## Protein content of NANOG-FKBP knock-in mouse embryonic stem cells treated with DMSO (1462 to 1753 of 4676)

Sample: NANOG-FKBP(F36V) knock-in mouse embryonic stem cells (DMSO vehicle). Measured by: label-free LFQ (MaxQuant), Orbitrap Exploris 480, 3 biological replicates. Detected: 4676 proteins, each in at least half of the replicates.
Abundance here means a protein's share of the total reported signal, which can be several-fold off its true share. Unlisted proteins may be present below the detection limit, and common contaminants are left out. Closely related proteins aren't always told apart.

Rank,Symbol,Description,Amount (ppm),Seen in
1462,Myo1b,Unconventional myosin-Ib,110,3/3
1463,Pacsin2,Protein kinase C and casein kinase substrate in neurons protein 2,110,3/3
1464,Coa7,Cytochrome c oxidase assembly factor 7,110,3/3
1465,Plcg1,"1-phosphatidylinositol 4,5-bisphosphate phosphodiesterase gamma-1",110,3/3
1466,Nectin2,Nectin-2,110,3/3
1467,Mrpl12,Large ribosomal subunit protein bL12m,110,3/3
1468,Dhx36,ATP-dependent DNA/RNA helicase DHX36,110,3/3
1469,Gclm,Glutamate--cysteine ligase regulatory subunit,110,3/3
1470,Sde2,Splicing regulator SDE2,110,3/3
1471,Aldh4a1,"Delta-1-pyrroline-5-carboxylate dehydrogenase, mitochondrial",110,3/3
1472,Bola2,BolA-like protein 2,110,3/3
1473,Senp3,Sentrin-specific protease 3,110,3/3
1474,Hk1,Hexokinase-1,110,3/3
1475,Nup37,Nucleoporin Nup37,110,3/3
1476,Sall4,Sal-like protein 4,110,3/3
1477,Larp1,La-related protein 1,110,3/3
1478,Clint1,Clathrin interactor 1,110,3/3
1479,Pgm2,Phosphopentomutase,110,3/3
1480,Prpsap2,Phosphoribosyl pyrophosphate synthase-associated protein 2,110,3/3
1481,Cstf1,Cleavage stimulation factor subunit 1,110,3/3
1482,Smtnl2,Smoothelin-like protein 2,110,3/3
1483,Dbnl,Drebrin-like protein,110,3/3
1484,Ndufs1,"NADH-ubiquinone oxidoreductase 75 kDa subunit, mitochondrial",110,3/3
1485,Gigyf2,GRB10-interacting GYF protein 2,110,3/3
1486,Trip13,Pachytene checkpoint protein 2 homolog,110,3/3
1487,Cyfip1,Cytoplasmic FMR1-interacting protein 1,110,3/3
1488,Hmbs,Porphobilinogen deaminase,100,3/3
1489,Nfatc2ip,NFATC2-interacting protein,100,3/3
1490,Apobec3,DNA dC->dU-editing enzyme APOBEC-3,100,3/3
1491,Tdrp,Testis development-related protein,100,3/3
1492,Srpk1,SRSF protein kinase 1,100,3/3
1493,Memo1,Protein MEMO1,100,3/3
1494,Sec62,Translocation protein SEC62,100,3/3
1495,Hdlbp,Vigilin,100,3/3
1496,Birc6,Dual E2 ubiquitin-conjugating enzyme/E3 ubiquitin-protein ligase BIRC6,100,3/3
1497,Leo1,RNA polymerase-associated protein LEO1,100,3/3
1498,Nudt16l1,Tudor-interacting repair regulator protein,100,3/3
1499,Bag6,Large proline-rich protein BAG6,100,3/3
1500,Scd1,Acyl-CoA desaturase 1,100,3/3
1501,Dynlt1,Dynein light chain Tctex-type 1,100,3/3
1502,Dctn1,Dynactin subunit 1,100,3/3
1503,Ap2s1,AP-2 complex subunit sigma,100,3/3
1504,Kntc1,Kinetochore-associated protein 1,100,3/3
1505,Ddi2,Protein DDI1 homolog 2,100,3/3
1506,Kpna1,Importin subunit alpha-5,100,3/3
1507,Chmp2a,Charged multivesicular body protein 2a,100,3/3
1508,Lage3,EKC/KEOPS complex subunit Lage3,100,3/3
1509,Tra2a,Transformer-2 protein homolog alpha,100,3/3
1510,Ptk7,Inactive tyrosine-protein kinase 7,100,3/3
1511,Msto1,Protein misato homolog 1,100,3/3
1512,Nup35,Nucleoporin NUP35,100,3/3
1513,Fam136a,Protein FAM136A,100,3/3
1514,Acot7,Cytosolic acyl coenzyme A thioester hydrolase,100,3/3
1515,Ccs,Copper chaperone for superoxide dismutase,100,3/3
1516,Spcs2,Signal peptidase complex subunit 2,100,3/3
1517,Tex10,Testis-expressed protein 10,100,3/3
1518,Uqcrh,"Cytochrome b-c1 complex subunit 6, mitochondrial",100,2/3
1519,Rfc4,Replication factor C subunit 4,100,3/3
1520,Psme4,Proteasome activator complex subunit 4,100,3/3
1521,Ago2,Protein argonaute-2,100,3/3
1522,Pepd,Xaa-Pro dipeptidase,100,3/3
1523,Cebpz,CCAAT/enhancer-binding protein zeta,100,3/3
1524,Ddx20,Probable ATP-dependent RNA helicase DDX20,100,3/3
1525,Wdr76,WD repeat-containing protein 76,100,3/3
1526,Ddx56,Probable ATP-dependent RNA helicase DDX56,100,3/3
1527,Cwc27,Spliceosome-associated protein CWC27 homolog,100,3/3
1528,Srbd1,S1 RNA-binding domain-containing protein 1,100,3/3
1529,Ndufa11,NADH dehydrogenase [ubiquinone] 1 alpha subcomplex subunit 11,100,3/3
1530,Utp14a,U3 small nucleolar RNA-associated protein 14 homolog A,100,3/3
1531,Aqr,RNA helicase aquarius,100,3/3
1532,Cpsf3,Cleavage and polyadenylation specificity factor subunit 3,100,3/3
1533,Akap9,A-kinase anchor protein 9,100,3/3
1534,Acyp1,Acylphosphatase-1,100,3/3
1535,Maz,Myc-associated zinc finger protein,100,3/3
1536,Pfdn1,Prefoldin subunit 1,100,3/3
1537,Grsf1,G-rich sequence factor 1,100,3/3
1538,Atp6v1c1,V-type proton ATPase subunit C 1,100,3/3
1539,Trim71,E3 ubiquitin-protein ligase TRIM71,100,3/3
1540,Ndufa12,NADH dehydrogenase [ubiquinone] 1 alpha subcomplex subunit 12,100,3/3
1541,Elp2,Elongator complex protein 2,100,3/3
1542,Cisd1,CDGSH iron-sulfur domain-containing protein 1,100,3/3
1543,Cggbp1,CGG triplet repeat-binding protein 1,100,3/3
1544,Adprh,ADP-ribosylhydrolase ARH1,100,3/3
1545,S100a11,Protein S100-A11,100,3/3
1546,Surf6,Surfeit locus protein 6,100,3/3
1547,Gps1,COP9 signalosome complex subunit 1,100,3/3
1548,Zfp57,Zinc finger protein 57,100,3/3
1549,Cryzl1,Quinone oxidoreductase-like protein 1,100,3/3
1550,Chmp5,Charged multivesicular body protein 5,100,3/3
1551,Rbpj,Recombining binding protein suppressor of hairless,99,3/3
1552,Ap1b1,AP-1 complex subunit beta-1,99,3/3
1553,Cops5,COP9 signalosome complex subunit 5,99,3/3
1554,Pbdc1,Protein PBDC1,99,3/3
1555,Pno1,RNA-binding protein PNO1,99,3/3
1556,Baz2a,Bromodomain adjacent to zinc finger domain protein 2A,99,3/3
1557,Mthfd2,"Bifunctional methylenetetrahydrofolate dehydrogenase/cyclohydrolase, mitochondrial",99,3/3
1558,Mbd3,Methyl-CpG-binding domain protein 3,99,3/3
1559,Nle1,Notchless protein homolog 1,99,3/3
1560,Hibch,"3-hydroxyisobutyryl-CoA hydrolase, mitochondrial",99,3/3
1561,Zpr1,Zinc finger protein ZPR1,99,3/3
1562,Arl3,ADP-ribosylation factor-like protein 3,99,3/3
1563,Cops8,COP9 signalosome complex subunit 8,99,3/3
1564,Hspbp1,Hsp70-binding protein 1,99,3/3
1565,Pafah1b3,Platelet-activating factor acetylhydrolase IB subunit alpha1,99,3/3
1566,Chlsn,Cholesin,98,3/3
1567,Snapc4,snRNA-activating protein complex subunit 4,98,2/3
1568,Xrcc6,X-ray repair cross-complementing protein 6,98,3/3
1569,Gpx1,Glutathione peroxidase 1,98,3/3
1570,Scamp3,Secretory carrier-associated membrane protein 3,98,3/3
1571,Camk2g,Calcium/calmodulin-dependent protein kinase type II subunit gamma,98,3/3
1572,Myg1,MYG1 exonuclease,98,3/3
1573,Pwp2,Periodic tryptophan protein 2 homolog,98,3/3
1574,Ttll12,Tubulin--tyrosine ligase-like protein 12,98,3/3
1575,Trim24,Transcription intermediary factor 1-alpha,98,3/3
1576,Drg2,Developmentally-regulated GTP-binding protein 2,98,3/3
1577,Ccar1,Cell division cycle and apoptosis regulator protein 1,97,3/3
1578,Apoe,Apolipoprotein E,97,3/3
1579,Ppp1r7,Protein phosphatase 1 regulatory subunit 7,97,3/3
1580,Smap,Small acidic protein,97,3/3
1581,Sar1a,Small COPII coat GTPase SAR1A,97,3/3
1582,Tfam,"Transcription factor A, mitochondrial",97,3/3
1583,Src,Proto-oncogene tyrosine-protein kinase Src,97,3/3
1584,Ajm1,Apical junction component 1 homolog,97,2/3
1585,Cox6a1,"Cytochrome c oxidase subunit 6A1, mitochondrial",97,3/3
1586,Myh10,Myosin-10,97,3/3
1587,Pkn1,Serine/threonine-protein kinase N1,97,3/3
1588,Epop,Elongin BC and Polycomb repressive complex 2-associated protein,97,3/3
1589,Naa25,"N-alpha-acetyltransferase 25, NatB auxiliary subunit",97,3/3
1590,Ppp1r12a,Protein phosphatase 1 regulatory subunit 12A,97,3/3
1591,Prune1,Exopolyphosphatase PRUNE1,97,3/3
1592,Gtf2f1,General transcription factor IIF subunit 1,97,3/3
1593,Armc10,Armadillo repeat-containing protein 10,97,3/3
1594,Xrcc5,X-ray repair cross-complementing protein 5,96,3/3
1595,Kif14,Kinesin-like protein KIF14,96,2/3
1596,Dppa4,Developmental pluripotency-associated protein 4,96,3/3
1597,Iqgap2,Ras GTPase-activating-like protein IQGAP2,96,3/3
1598,Mtpn,Myotrophin,96,3/3
1599,Dhodh,"Dihydroorotate dehydrogenase (quinone), mitochondrial",96,3/3
1600,Ubqln2,Ubiquilin-2,96,3/3
1601,Sms,Spermine synthase,96,3/3
1602,Nup133,Nuclear pore complex protein Nup133,96,3/3
1603,Samm50,Sorting and assembly machinery component 50 homolog,96,3/3
1604,Tm9sf2,Transmembrane 9 superfamily member 2,96,3/3
1605,Stx12,Syntaxin-12,96,3/3
1606,Snap23,Synaptosomal-associated protein 23,96,3/3
1607,Acaca,Acetyl-CoA carboxylase 1,96,3/3
1608,Alg13,UDP-N-acetylglucosamine transferase subunit ALG13,95,3/3
1609,Bysl,Bystin,95,3/3
1610,Prim1,DNA primase small subunit,95,3/3
1611,Pold1,DNA polymerase delta catalytic subunit,95,3/3
1612,Dlg1,Disks large homolog 1,95,3/3
1613,Tbc1d15,TBC1 domain family member 15,95,3/3
1614,Ctnnbl1,Beta-catenin-like protein 1,95,3/3
1615,Psmd5,26S proteasome non-ATPase regulatory subunit 5,95,3/3
1616,Pycr1,"Pyrroline-5-carboxylate reductase 1, mitochondrial",95,3/3
1617,Lig3,DNA ligase 3,95,3/3
1618,Hexa,Beta-hexosaminidase subunit alpha,95,3/3
1619,Ezh2,Histone-lysine N-methyltransferase EZH2,95,3/3
1620,Afg3l2,Mitochondrial inner membrane m-AAA protease component AFG3L2,95,3/3
1621,Tmx3,Protein disulfide-isomerase TMX3,94,3/3
1622,Rab35,Ras-related protein Rab-35,94,3/3
1623,Ubfd1,Ubiquitin domain-containing protein UBFD1,94,3/3
1624,Clasp1,CLIP-associating protein 1,94,3/3
1625,Ifitm1,Interferon-induced transmembrane protein 1,94,3/3
1626,Slc2a1,"Solute carrier family 2, facilitated glucose transporter member 1",94,3/3
1627,Csnk1a1,Casein kinase I isoform alpha,93,3/3
1628,Wdr75,WD repeat-containing protein 75,93,3/3
1629,Mtch1,Mitochondrial carrier homolog 1,93,3/3
1630,Drg1,Developmentally-regulated GTP-binding protein 1,93,3/3
1631,Sec22b,Vesicle-trafficking protein SEC22b,93,3/3
1632,Mrps9,Small ribosomal subunit protein uS9m,93,3/3
1633,Poldip2,Polymerase delta-interacting protein 2,93,3/3
1634,Ubxn4,UBX domain-containing protein 4,93,3/3
1635,Pspc1,Paraspeckle component 1,93,3/3
1636,Lman2,Vesicular integral-membrane protein VIP36,93,3/3
1637,Nsf,Vesicle-fusing ATPase,93,3/3
1638,Atl2,Atlastin-2,93,3/3
1639,Slc6a6,Sodium- and chloride-dependent taurine transporter,93,3/3
1640,Sfxn1,Sideroflexin-1,93,3/3
1641,Mtatp8,ATP synthase F(0) complex subunit 8,93,2/3
1642,Cd63,CD63 antigen,93,3/3
1643,Prmt7,Protein arginine N-methyltransferase 7,93,3/3
1644,Ist1,IST1 homolog,92,3/3
1645,Hmgb3,High mobility group protein B3,92,3/3
1646,Tubb3,Tubulin beta-3 chain,92,3/3
1647,Wdhd1,WD repeat and HMG-box DNA-binding protein 1,92,3/3
1648,Uck1,Uridine-cytidine kinase 1,92,3/3
1649,Utp20,Small subunit processome component 20 homolog,92,3/3
1650,Degs1,Sphingolipid delta(4)-desaturase DES1,92,3/3
1651,Polr2c,DNA-directed RNA polymerase II subunit RPB3,92,3/3
1652,Ash2l,Set1/Ash2 histone methyltransferase complex subunit ASH2,91,3/3
1653,Uba6,Ubiquitin-like modifier-activating enzyme 6,91,3/3
1654,Tpm1,Tropomyosin alpha-1 chain,91,3/3
1655,Adpgk,ADP-dependent glucokinase,91,3/3
1656,Wbp11,WW domain-binding protein 11,91,3/3
1657,Slc25a20,Mitochondrial carnitine/acylcarnitine carrier protein,91,3/3
1658,Armc6,Armadillo repeat-containing protein 6,91,3/3
1659,Psmd9,26S proteasome non-ATPase regulatory subunit 9,91,3/3
1660,Ap1m1,AP-1 complex subunit mu-1,91,3/3
1661,Pcmt1,Protein-L-isoaspartate(D-aspartate) O-methyltransferase,90,3/3
1662,Plekhf2,Pleckstrin homology domain-containing family F member 2,90,3/3
1663,Adnp,Activity-dependent neuroprotector homeobox protein,90,3/3
1664,Gorasp2,Golgi reassembly-stacking protein 2,90,3/3
1665,Tradd,Tumor necrosis factor receptor type 1-associated DEATH domain protein,90,2/3
1666,Pmpca,Mitochondrial-processing peptidase subunit alpha,90,3/3
1667,Cnot9,CCR4-NOT transcription complex subunit 9,90,3/3
1668,Gng5,Guanine nucleotide-binding protein G(I)/G(S)/G(O) subunit gamma-5,90,3/3
1669,Ccdc47,PAT complex subunit CCDC47,90,3/3
1670,Sil1,Nucleotide exchange factor SIL1,90,3/3
1671,Cnot3,CCR4-NOT transcription complex subunit 3,90,3/3
1672,Ubr4,E3 ubiquitin-protein ligase UBR4,90,3/3
1673,Metap1,Methionine aminopeptidase 1,90,3/3
1674,Mob1a/Mob1b,MOB kinase activator 1A,90,3/3
1675,Ckmt1,"Creatine kinase U-type, mitochondrial",89,3/3
1676,Fmr1,Fragile X messenger ribonucleoprotein 1,89,3/3
1677,Mlec,Malectin,89,3/3
1678,Ccdc43,Coiled-coil domain-containing protein 43,89,3/3
1679,Hadhb,"Trifunctional enzyme subunit beta, mitochondrial",89,3/3
1680,Mrps14,Small ribosomal subunit protein uS14m,89,3/3
1681,Pgam5,"Serine/threonine-protein phosphatase PGAM5, mitochondrial",89,3/3
1682,Sart1,U4/U6.U5 tri-snRNP-associated protein 1,89,3/3
1683,Psmg1,Proteasome assembly chaperone 1,89,3/3
1684,Eif1ad,Probable RNA-binding protein EIF1AD,89,3/3
1685,Ide,Insulin-degrading enzyme,89,3/3
1686,Sp3,Transcription factor Sp3,89,3/3
1687,Pnpt1,"Polyribonucleotide nucleotidyltransferase 1, mitochondrial",89,3/3
1688,Mfap1b/Mfap1a,Microfibrillar-associated protein 1B,89,3/3
1689,Chchd4,Mitochondrial intermembrane space import and assembly protein 40,89,3/3
1690,Ndufa9,"NADH dehydrogenase [ubiquinone] 1 alpha subcomplex subunit 9, mitochondrial",89,3/3
1691,Gfpt2,Glutamine--fructose-6-phosphate aminotransferase [isomerizing] 2,88,3/3
1692,Nip7,60S ribosome subunit biogenesis protein NIP7 homolog,88,3/3
1693,Sco1,"Protein SCO1 homolog, mitochondrial",88,3/3
1694,Rfc5,Replication factor C subunit 5,88,3/3
1695,Zranb2,Zinc finger Ran-binding domain-containing protein 2,88,3/3
1696,Bcam,Basal cell adhesion molecule,88,3/3
1697,Pitpna,Phosphatidylinositol transfer protein alpha isoform,88,3/3
1698,Skt,Sickle tail protein,88,3/3
1699,Ep400,E1A-binding protein p400,88,3/3
1700,Cpne3,Copine-3,88,3/3
1701,Ppwd1,Peptidylprolyl isomerase domain and WD repeat-containing protein 1,88,3/3
1702,Cstf3,Cleavage stimulation factor subunit 3,88,3/3
1703,Ddx46,Probable ATP-dependent RNA helicase DDX46,88,3/3
1704,Atp5pf,"ATP synthase peripheral stalk subunit F6, mitochondrial",88,3/3
1705,Atp6v1f,V-type proton ATPase subunit F,88,3/3
1706,Fth1,Ferritin heavy chain,88,3/3
1707,Snx6,Sorting nexin-6,88,3/3
1708,Efl1,Elongation factor-like GTPase 1,88,3/3
1709,Mta1,Metastasis-associated protein MTA1,88,3/3
1710,Ppp4r2,Serine/threonine-protein phosphatase 4 regulatory subunit 2,88,3/3
1711,Hmmr,Hyaluronan mediated motility receptor,88,3/3
1712,Spin1,Spindlin-1,88,3/3
1713,Rab5c,Ras-related protein Rab-5C,88,3/3
1714,Stk24,Serine/threonine-protein kinase 24,88,3/3
1715,Cpsf7,Cleavage and polyadenylation specificity factor subunit 7,88,3/3
1716,Stat3,Signal transducer and activator of transcription 3,88,3/3
1717,Gpa33,Cell surface A33 antigen,88,3/3
1718,Baz1b,Tyrosine-protein kinase BAZ1B,87,3/3
1719,Fam98b,Protein FAM98B,87,3/3
1720,Abr,Active breakpoint cluster region-related protein,87,3/3
1721,Igbp1,Immunoglobulin-binding protein 1,87,3/3
1722,Cdc73,Parafibromin,87,3/3
1723,Pccb,"Propionyl-CoA carboxylase beta chain, mitochondrial",87,3/3
1724,Rbm26,RNA-binding protein 26,87,3/3
1725,Akap1,"A-kinase anchor protein 1, mitochondrial",87,3/3
1726,Kifc1,Kinesin-like protein KIFC1,87,3/3
1727,Por,NADPH--cytochrome P450 reductase,87,3/3
1728,Dus3l,tRNA-dihydrouridine(47) synthase [NAD(P)(+)]-like,87,3/3
1729,Fam162a,Protein FAM162A,87,3/3
1730,Atp6v1d,V-type proton ATPase subunit D,86,3/3
1731,Opa1,"Dynamin-like GTPase OPA1, mitochondrial",86,3/3
1732,Cherp,Calcium homeostasis endoplasmic reticulum protein,86,3/3
1733,Ahcyl1,S-adenosylhomocysteine hydrolase-like protein 1,86,3/3
1734,Utp3,Something about silencing protein 10,86,3/3
1735,Eif4a2,Eukaryotic initiation factor 4A-II,86,3/3
1736,Atrx,Transcriptional regulator ATRX,86,3/3
1737,Scamp2,Secretory carrier-associated membrane protein 2,86,3/3
1738,Ccdc86,Coiled-coil domain-containing protein 86,86,3/3
1739,Anxa11,Annexin A11,86,3/3
1740,Mki67,Proliferation marker protein Ki-67,86,3/3
1741,Pnkp,Bifunctional polynucleotide phosphatase/kinase,86,3/3
1742,Pola1,DNA polymerase alpha catalytic subunit,86,3/3
1743,Exosc1,Exosome complex component CSL4,86,3/3
1744,Son,Protein SON,86,3/3
1745,Znf622,Cytoplasmic 60S subunit biogenesis factor ZNF622,86,3/3
1746,Mad1l1,Mitotic spindle assembly checkpoint protein MAD1,86,3/3
1747,Esf1,ESF1 homolog,85,3/3
1748,Vps25,Vacuolar protein-sorting-associated protein 25,85,3/3
1749,Larp4,La-related protein 4,85,3/3
1750,Cab39,Calcium-binding protein 39,85,3/3
1751,Ppa2,"Inorganic pyrophosphatase 2, mitochondrial",85,3/3
1752,Mtarc2,Mitochondrial amidoxime reducing component 2,85,3/3
1753,Mcmbp,Mini-chromosome maintenance complex-binding protein,84,3/3